## Mus musculus Nmi, N-myc-interactor [O35309]

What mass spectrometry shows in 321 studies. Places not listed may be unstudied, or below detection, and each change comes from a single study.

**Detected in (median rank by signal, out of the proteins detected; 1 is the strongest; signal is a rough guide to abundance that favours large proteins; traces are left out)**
  spinal cord macrophages  #980 of 8400 (1 study)
  small intestine  #890 of 6000 (2 studies, 710 to 1100)
  natural killer cells  #810 of 4600 (2 studies, 770 to 840)
  nucleus pulposus  #820 of 4300 (1 study)
  spleen T cells  #740 of 3300 (1 study)
  ML-1 cells  #1100 of 7000 (1 study)
  CD4+ T cells  #1100 of 6100 (9 studies, middle half 1000 to 1400)
  glomerulus  #1200 of 6300 (3 studies, 660 to 3500)
  naive CD8+ T cells  #1100 of 4700 (2 studies, 660 to 1500)
  hepatocellular carcinoma tumor  #540 of 1100 (1 study)
  hepatocytes  #1400 of 6600 (3 studies, 1300 to 2700)
  CD8+ T cells  #1400 of 6500 (15 studies, middle half 1200 to 1700)
  lymph node T cells  #1500 of 7000 (1 study)
  large intestine  #1500 of 7300 (1 study)
  T-cell blasts  #1100 of 4100 (1 study)
  Th2 cells  #1500 of 7200 (2 studies, 1200 to 1800)
  peritoneal macrophages  #1500 of 6800 (1 study)
  cortical thymic epithelial cells  #980 of 2900 (1 study)
  B cells  #1400 of 6000 (3 studies, 1200 to 1700)
  liver sinusoidal endothelial cells  #1500 of 6500 (1 study)
  activated splenocytes  #1300 of 5000 (1 study)
  γδT17 cells  #1500 of 6100 (1 study)
  colon (Mus musculus with Citrobacter rodentium)  #1300 of 4700 (1 study)
  adipose tissue  #1600 of 6500 (1 study)
  cultured microglia  #1700 of 7000 (1 study)
  marginal zone B cells  #1400 of 4900 (1 study)
  splenic marginal zone B cells  #1400 of 4900 (1 study)
  activated T cells  #960 of 2300 (1 study)
  thoracic aorta  #1800 of 7900 (1 study)
  skin fibroblasts  #1600 of 5400 (1 study)
  MutuDC cells  #1700 of 6400 (1 study)
  subcutaneous adipose tissue  #1700 of 6200 (2 studies, 1400 to 2000)
  visceral adipose tissue  #1700 of 6300 (2 studies, 1400 to 2100)
  spleen  #1800 of 6600 (11 studies, middle half 1500 to 2500)
  colon epithelial cells  #1900 of 7300 (2 studies, 1700 to 2100)
  pancreatic islets  #2100 of 8400 (3 studies, 1900 to 3800)
  spleen B cells  #1700 of 5900 (2 studies, 1700 to 1800)
  naive CD4+ T cells  #1400 of 3800 (3 studies, 1300 to 2100)
  bone marrow-derived macrophages  #1800 of 6200 (8 studies, middle half 1700 to 2000)
  jejunum  #2000 of 7600 (2 studies, 1000 to 3000)
  AML cells  #1700 of 5600 (1 study)
  microglia  #1800 of 6000 (9 studies, middle half 1500 to 1900)
  cytotoxic T cells  #1900 of 6600 (5 studies, 1200 to 2000)
  lung tumor  #1800 of 5500 (1 study)
  preosteoclasts  #1800 of 5600 (1 study)
  activated B cells  #2100 of 7800 (2 studies, 2100 to 2200)
  gonadal adipose tissue  #1900 of 6400 (1 study)
  splenic red pulp macrophages  #1900 of 6400 (1 study)
  thymus  #2200 of 7800 (3 studies, 2000 to 2600)
  splenic CD4+ T cells  #1000 of 1700 (1 study)
  induced regulatory T cells  #1500 of 3800 (1 study)
  bone marrow inflammatory monocytes  #2100 of 6700 (1 study)
  ileum  #2000 of 6100 (1 study)
  intestinal epithelial cells  #2200 of 7300 (1 study)
  glomeruli  #2500 of 9700 (1 study)
  lung  #2000 of 6300 (15 studies, middle half 1800 to 2300)
  liver  #1900 of 5300 (67 studies, middle half 1600 to 2400)
  dorsal root ganglion macrophages  #1100 of 1900 (1 study)
  T cells  #1800 of 5100 (4 studies, 850 to 2000)
  epididymal white adipose tissue  #2100 of 6200 (3 studies, 2000 to 3300)
  intestine  #2100 of 6000 (4 studies, 1800 to 3300)
  pericytes  #1900 of 5000 (1 study)
  subcutaneous white adipose tissue  #2200 of 6100 (3 studies, 1900 to 2200)
  stomach  #2400 of 7700 (3 studies, 2300 to 4400)
  liver endothelial cells  #1800 of 4100 (1 study)
  bone marrow monocytes  #1800 of 4100 (1 study)
  activated CD4+ T cells  #1900 of 4600 (2 studies, 1100 to 2800)
  immortalized bone marrow-derived macrophages  #1700 of 3500 (3 studies, 1400 to 1700)
  colon  #2300 of 6100 (6 studies, 1500 to 2900)
  blood progenitor cells  #2700 of 8300 (1 study)
  colon epithelium (Mus musculus with Citrobacter rodentium)  #2400 of 6300 (1 study)
  lung neutrophils  #1900 of 4000 (2 studies, 1700 to 2100)
  cecum  #2000 of 4200 (1 study)
  small intestine epithelium  #2100 of 4900 (1 study)
  kidney glomerulus  #2900 of 8800 (1 study)
  E0771 cells  #2400 of 6000 (1 study)
  glomerular endothelial cells  #2000 of 4000 (1 study)
  mammary tumor cells  #1700 of 2800 (2 studies, 1600 to 1800)
  RAW264.7 cells  #2300 of 5300 (3 studies, 1600 to 3600)
  podocytes  #2400 of 5500 (2 studies, 2300 to 2400)
  bone marrow  #2800 of 7600 (2 studies, 2000 to 3600)
  cerebrospinal fluid  #1700 of 2800 (1 study)
  peritoneal exudate cells  #2300 of 4700 (1 study)
  bone marrow pro/pre-B cells  #2100 of 4200 (1 study)
  alveolar macrophages  #2100 of 4000 (1 study)
  dorsal root ganglion  #3100 of 8800 (2 studies, 2100 to 4100)
  bone marrow neutrophils  #2200 of 4200 (1 study)
  GT1-7 cells  #2000 of 3700 (1 study)
  synovial fluid cells  #1900 of 3100 (1 study)
  bone marrow-derived dendritic cells  #1900 of 3200 (1 study)
  primary hepatocytes  #2400 of 4900 (2 studies, 1900 to 2900)
  proximal colon  #2600 of 5900 (1 study)
  bEnd.3 cells  #2500 of 5300 (2 studies, 2400 to 2600)
  mast cells  #2800 of 6600 (1 study)
  calvaria  #2300 of 4600 (1 study)
  Hoxb8-derived macrophages  #2500 of 5100 (2 studies, 2100 to 2900)
  forebrain  #3100 of 7600 (1 study)
  brown adipose tissue  #2800 of 6000 (5 studies, 1800 to 3000)
  peritoneal mast cells  #2500 of 4700 (1 study)
  preMegE bone marrow progenitors  #2400 of 4200 (1 study)
  aorta  #2500 of 4600 (2 studies, 2400 to 2700)
  mammary xenograft tumor (Homo sapiens with Mus musculus)  #3400 of 8100 (1 study)
  distal colon  #2900 of 6000 (1 study)
  mesangial cells  #2200 of 3500 (1 study)
  B16-F10 cells  #3300 of 7400 (1 study)
  forearm bone  #3100 of 6400 (1 study)
  cardiomyocytes  #3000 of 5800 (2 studies, 2600 to 3300)
  Th17 cells  #2600 of 4600 (2 studies, 2100 to 3100)
  hepatoma cells  #3600 of 8600 (1 study)
  fetal liver HSPCs  #2400 of 3800 (1 study)
  ovary  #3300 of 6900 (2 studies, 3100 to 3400)
  brain endothelial cells  #2800 of 4900 (4 studies, 1400 to 4200)
  skeletal muscle  #3100 of 6100 (2 studies, 1800 to 4400)
  muscle-tendon junction  #2300 of 3400 (1 study)
  BV-2 cells  #3100 of 6200 (3 studies, 2500 to 3300)
  heart  #3000 of 5500 (7 studies, 830 to 3800)
  Hepa 1-6 cells  #3500 of 7800 (1 study)
  LLC cells  #3000 of 5500 (1 study)
  iKras PDAC cells  #2900 of 5100 (1 study)
  gonadal white adipocytes  #3600 of 7600 (1 study)
  embryonic fibroblasts  #3600 of 7300 (6 studies, 3000 to 4500)
  kidney  #3400 of 6600 (12 studies, middle half 2800 to 4200)
  Paneth cells  #2900 of 4600 (1 study)
  LM3 cells  #3200 of 5800 (1 study)
  lineage-negative bone marrow cells  #2700 of 4000 (1 study)
  pelvis  #3300 of 6100 (1 study)
  femur  #3400 of 6200 (1 study)
  preCFU-E bone marrow progenitors  #2900 of 4400 (1 study)
  heart left ventricle  #3100 of 4700 (2 studies, 2900 to 3200)
  fibroblasts  #3100 of 4800 (1 study)
  liver-recruited macrophages  #3100 of 4600 (1 study)
  Paneth cells (Mus musculus with Salmonella enterica)  #3100 of 4600 (1 study)
  blood myeloid cells  #3600 of 6000 (1 study)
  IMG microglial cells  #4100 of 7700 (2 studies, 3700 to 4600)
  J774A.1 cells  #3600 of 5900 (1 study)
  MH22a cells  #3700 of 6300 (1 study)
  mIMCD-3 cells  #3400 of 5100 (2 studies, 3000 to 3800)
  diaphragm  #3700 of 6100 (1 study)
  sciatic nerve  #4100 of 7000 (3 studies, 3000 to 4800)
  MEF cells  #3500 of 5100 (1 study)
  small cell lung cancer cells  #3800 of 5700 (1 study)
  NIH-3T3 cells  #4100 of 6800 (1 study)
  AML12 cells  #3900 of 5800 (2 studies, 2600 to 5200)
  Ba/F3 cells  #3900 of 5700 (1 study)
  spinal cord stem cell cultures  #4700 of 7700 (1 study)
  lung fibroblasts  #4600 of 7100 (1 study)
  hematopoietic progenitor cells  #4500 of 6600 (1 study)
  pancreas  #4900 of 7400 (2 studies, 4600 to 5300)

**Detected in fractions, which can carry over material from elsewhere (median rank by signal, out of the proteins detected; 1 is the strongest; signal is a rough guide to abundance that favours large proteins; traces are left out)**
  brain endothelial cells, extracellular vesicles  #300 of 4900 (1 study)
  brain microvessels, microvascular fragments  #1200 of 9100 (1 study)
  liver, post-nuclear supernatant  #1100 of 3800 (1 study)
  MH-S cells, extracellular vesicles  #1200 of 4300 (1 study)
  liver, nuclear extract  #1600 of 6500 (1 study)
  liver, cytoplasm  #1800 of 6600 (1 study)
  lung, nuclear extract  #2100 of 7400 (1 study)

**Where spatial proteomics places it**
  nucleus  liver

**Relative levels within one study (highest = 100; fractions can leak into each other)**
  spleen 100, thymus 35, lung 20
  cultured microglia 100, microglia 92, BV-2 cells 38
  liver 100, kidney 49, brain 27
  small intestine 100, liver 79, large intestine 57, skeletal muscle 43, down to brain 12
  dorsal root ganglion 100, sciatic nerve 34, paw skin 21
  fractions of 4T1 cells: 2800 g pellet 100, large extracellular vesicles 82, small extracellular vesicles 45, blebbisomes 18, down to motile vesicles 13

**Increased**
  primary B cells from mouse lymph nodes, activated in culture | LPS + IL-4 stimulation vs naive | 1.7× (n=3)
  membrane fraction of bone marrow cells from INR leukemic mice co-cultured with bone marrow endothelial cells | Compound 27 Elovl1 inhibitor (7 days) vs vehicle | 2.3× (n=3)
  bone marrow-derived macrophages from mice | LPS (24 h) vs untreated, wild type | 3.8× (n=3)
  bone marrow-derived macrophages from mice | LPS (48 h) vs untreated, wild type | 3.4× (n=3)
  cultured Kras-driven mouse cancer cells (PMXS vector control line) | 24 h starvation vs untreated | 1.3× (n=3)
  CD8 T cells sorted from lymph nodes of P14 TCR-transgenic mice after in vitro peptide stimulation | PD184352 (2 uM) vs no inhibitor, both GP33-stimulated for 24 h | 1.9× (n=3)
  decellularized extracellular matrix of colon from mice | DSS colitis day 10 vs healthy | 2.4× (n=5)
  distal colon of mice | treated vs untreated | 1.6× (n=8)
  immortalized mouse embryonic fibroblasts | Clpp knockout vs control, both with non-targeting siRNA | 1.6× (n=3)
  immortalized adult-derived mouse microglial (IMG) cells | LPS (24 h) vs untreated, in wild type cells | 1.7× (n=3)
  immortalized bone-marrow-derived macrophages from mice | extracellular Kdo2-lipid A (1 ng/mL, 24 h) vs untreated | 1.6× (n=3)
  immortalized bone-marrow-derived macrophages from mice | Pam3CSK4 priming then transfected Kdo2-lipid A vs untreated | 1.5× (n=3)
  immortalized mouse macrophages (wild type) | LPS (24 h) vs untreated | 2.6× (n=3)
  immortalized mouse macrophages with CRISPR MARCKS knockout | LPS (24 h) vs untreated, in MARCKS knockout cells | 2.9× (n=3)
  mini-gut organoids grown from mouse Lgr5+ intestinal stem cells in Matrigel | differentiated enterocyte-like state (Wnt inhibition with IWP-2) vs crypt-like state (Wnt stimulation with CHIR99021) | 7× (n=3)
  mini-gut organoids grown in Matrigel from mouse Lgr5+ intestinal stem cells | differentiated (Wnt inhibition, IWP-2) vs crypt-like (Wnt stimulation, CHIR99021) | 6.8× (n=3)
  J774.2 mouse macrophage cells | Mycobacterium tuberculosis infection (MOI 5, 24 h) vs uninfected | 1.6× (n=3)
  kidney of adult male C57BL/6 mice | sepsis-associated acute kidney injury vs sepsis without kidney injury, both 24 h after LPS | 2.8× (n=6)
  kidney of mice with hepatocyte-specific Uox deletion and control mice | liver-specific Uox knockout vs control | 1.7× (n=6)
  leukemia stem cell-enriched GFP+Kit+ bone marrow cells from mice transplanted with LSK cells transduced with an oncogene | AML1-ETO-driven vs MLL-AF9-driven leukemia | 1.9× (n=4)
  liver of mice | HPRT1 DsiRNA lipid nanoparticles vs no lipid nanoparticles, wild type | 1.9× (n=3)
  cytoplasmic fraction of livers from 3-month-old C57BL/6 mice | hepatocyte-specific Atg7 knockout vs control | 2.3×
  mouse macrophages in culture | Neisseria OMVs (50 µg/mL, 24 h) vs PBS | 4.3× (n=3)
  macrophages differentiated in culture from mouse Hoxb8 progenitors with M-CSF | LPS (100 ng/ml, 24 h) vs untrained | 3.6× (n=4)
  macrophages differentiated in culture from mouse Hoxb8 progenitors with M-CSF | poly(I:C) (10 µg/ml, 24 h) vs untrained | 3.7× (n=4)
  pancreas of mice | cerulein-induced acute pancreatitis vs sham | 2.5× (n=6)
  primary hepatocytes isolated from liver of adult male C57BL/6NTac mice and 2D-cultured vs liver of adult male C57BL/6NTac mice | 24 h 2D culture of primary hepatocytes vs whole liver | 1.7× (n=8)
  mouse RAW264.7 macrophage cell line | IFN-γ and LPS (24 h) vs untreated | 2.9× (n=3, technical repeats)
  RAW264.7-Dox-Cas9 mouse macrophage cells with Cas9 induced by doxycycline | LPS vs untreated, in ROSA control knockout cells | 3.1× (n=3)
  right ventricle of mice | Pkp2 conditional knockout vs control | 1.5× (n=5)
  spleen of C57BL/6J mice | 4 weeks vs 1 week of age | 1.8× (n=10)

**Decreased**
  primary B cells from mouse lymph nodes | activated vs naive | 1.8× (n=3)
  splenic CD23+ B cells from mice, purified and stimulated in vitro | TLR9 ligand added vs none, in wild-type B cells stimulated with anti-IgM and anti-CD40 | 1.4× (n=4)
  B cells purified from lymph nodes of adult C57BL/6 mice | anti-IgM (40 h) vs naive | 1.6× (n=3)
  B cells purified from lymph nodes of adult C57BL/6 mice | anti-IgM + IL-4 (40 h) vs naive | 1.6× (n=3)
  primary CD4+ T cells from mice transduced with a Foxk1 vector vs primary CD4+ T cells from mice transduced with an empty vector | FOXK1 overexpression vs empty vector, both activated with CD3/CD28 for 48 h | 1.5× (n=4)
  mouse embryonic stem cell-derived gastruloids | 96 h vs 0 h | quantified only in 0 h (n=3)
  mouse embryonic stem cell-derived gastruloids | 120 h vs 0 h | quantified only in 0 h (n=3)
  liver of BALB/c nude mice | SEKI melanoma xenograft cachexia vs tumour-free controls, females | 1.4× (n=2)
  cytoplasmic fraction of livers from 3-month-old C57BL/6 mice | p62 T352A knock-in vs p62 wild type, both with hepatocyte Atg7 knockout | 1.8×
  mouse MBEC4 brain microvascular endothelial cells | low arginine vs normal arginine medium, both with DMSO | 1.8× (n=3)
  mouse MBEC4 brain microvascular endothelial cells | low arginine vs normal arginine medium, both with GCN2iB | 1.8× (n=3)
  mouse embryonic fibroblast (MEF) cells | osmotic stress (sucrose 450 mosm/L, 24 h) vs control medium, both Bpgm knockdown | 2× (n=5)
  naive CD4+ T cells purified from spleens of mice | 24 h activation with anti-CD3/CD28 vs resting, young mice | 1.7× (n=3)
  serum-free conditioned medium of mouse RAW264.7 macrophage cells | DMXAA (4 h) vs DMSO | 1.5× (n=3)
  subcutaneous white adipose tissue of male C57BL/6J mice | cold (5 °C) vs thermoneutral (30 °C), 3 weeks | 1.5× (n=5)

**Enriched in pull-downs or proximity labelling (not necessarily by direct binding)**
  pull-downs with biotinylated peptides from sciatic nerve axoplasm of mice | R3 peptide pull-down vs A3 control peptide pull-down | quantified only in R3 peptide (n=3)

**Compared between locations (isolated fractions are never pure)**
  extracellular vesicles from mouse 4T1 breast cancer cells | MoVes vs small EVs | 3.1× lower (n=3)
  extracellular vesicles from mouse 4T1 breast cancer cells | MoVes vs large EVs | 7.5× lower (n=3)
  Mus musculus bone marrow monocytes | CD11b-high vs CD11b-low precursors, both from control mice | 1.6× higher (n=4)
  Mus musculus | dorsal spinal cord vs dorsal root ganglia | quantified only in DRG (n=6)
  Mus musculus | kidney vs brain | 1.8× higher (n=2)
  Mus musculus nuclear extract | kidney vs liver, ZT4 | 4.7× lower (n=3)
  Mus musculus nuclear extract | kidney vs liver, ZT7 | 4.6× lower (n=3)
  Mus musculus nuclear extract | kidney vs liver, ZT10 | 7.5× lower (n=3)
  Mus musculus | liver vs brain | 3.6× higher (n=2)
  Mus musculus nuclear extract | lung vs liver, ZT10 | 2.2× lower (n=3)
  Mus musculus | mesangial cells vs endothelial cells | 1.5× lower (n=5)
  Mus musculus | pDC vs cDC1 | 1.6× lower (n=4)
  Mus musculus | podocytes vs endothelial cells | 1.7× lower (n=5)
  Mus musculus | preCFU-E vs preMegE, both wild type | 1.6× lower (n=3)
  Mus musculus T-cell blasts | TIS vs parental cell lysate | 3.9× lower (n=3)
  Mus musculus T-cell blasts | exosomes vs parental cell lysate | 5.9× lower (n=3)
  Mus musculus T-cell blasts | exosomes vs parental cell lysate | 2.4× lower (n=3)
  Mus musculus | thymus vs spleen | 3.3× lower (n=3)